== Protein YIPF3 (Yipf3) in Rattus norvegicus ==

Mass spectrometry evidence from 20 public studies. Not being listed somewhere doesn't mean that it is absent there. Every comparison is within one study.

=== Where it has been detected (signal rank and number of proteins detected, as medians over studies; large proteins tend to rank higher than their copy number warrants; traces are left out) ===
prostate [no. 1000 of 3900 (1 study)]
INS-1E cells [no. 1900 of 10000 (1 study)]
glomerulus [no. 1700 of 6200 (1 study)]
submandibular gland [no. 1500 of 4700 (1 study)]
bone marrow mesenchymal stromal cells [no. 2000 of 7300 (1 study)]
INS-1 832/13 cells [no. 1700 of 3200 (1 study)]
liver [no. 2100 of 4900 (2 studies, 1600 to 2600)]
kidney tubules [no. 2400 of 5900 (1 study)]
R28 cells [no. 2100 of 4200 (1 study)]
cardiac fibroblasts [no. 1700 of 2800 (1 study)]
testis [no. 1900 of 2900 (1 study)]
RCS cells [no. 2100 of 3400 (1 study)]
PC12 cells [no. 2300 of 3600 (1 study)]
neurointermediate lobe of pituitary [no. 3400 of 7400 (2 studies, 2700 to 4100)]
kidney [no. 2900 of 5100 (2 studies, 1900 to 3800)]
right atrium [no. 3200 of 5700 (1 study)]
left atrium [no. 3300 of 5600 (1 study)]
INS-1 cells [no. 3200 of 5000 (1 study)]
left ventricle [no. 3400 of 5400 (1 study)]
primitive heart tube [no. 4000 of 7100 (1 study)]
heart primordium [no. 4200 of 7200 (1 study)]
heart [no. 4000 of 6500 (2 studies, 3600 to 4500)]

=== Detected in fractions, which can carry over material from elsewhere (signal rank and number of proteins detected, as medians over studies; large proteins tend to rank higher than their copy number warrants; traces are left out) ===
INS-1E cells, membranes [no. 820 of 9300 (1 study)]
L6 myoblasts, membranes [no. 1000 of 6200 (1 study)]

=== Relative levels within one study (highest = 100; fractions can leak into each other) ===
fractions of INS-1E cells: membranes 100, whole 36, nucleus 13, cytoplasm 1

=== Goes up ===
rat PC12 cells (total cell lysate); ATG5 knockout vs wild type: quantified only in ATG5 KO (n=3)

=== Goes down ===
membrane-enriched fraction of rat L6 myoblast cell line differentiated into myotubes; 3 days of differentiation vs undifferentiated myoblasts: 1.7-fold (n=3)
membrane-enriched fraction of rat L6 myoblast cell line differentiated into myotubes; 7-day myotubes vs undifferentiated myoblasts: 2.1-fold (n=3)

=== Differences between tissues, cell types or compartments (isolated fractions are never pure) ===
Rattus norvegicus INS-1E cells; cytoplasm vs total lysate: 37-fold lower (n=3)
Rattus norvegicus INS-1E cells; membrane fraction vs total lysate: 2.2-fold higher (n=3)
Rattus norvegicus INS-1E cells; nucleus vs total lysate: 2.9-fold lower (n=3)